## ENO2 (Uncharacterized protein), Cavia porcellus

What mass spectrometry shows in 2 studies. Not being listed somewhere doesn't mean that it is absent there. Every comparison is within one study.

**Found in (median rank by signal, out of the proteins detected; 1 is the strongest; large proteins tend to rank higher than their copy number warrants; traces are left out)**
  retina [rank 160 of 6600 (1 study)]
  cochlea [rank 170 of 1300 (1 study)]
  sclera [rank 1100 of 6100 (1 study)]
  choroid [rank 1700 of 6700 (1 study)]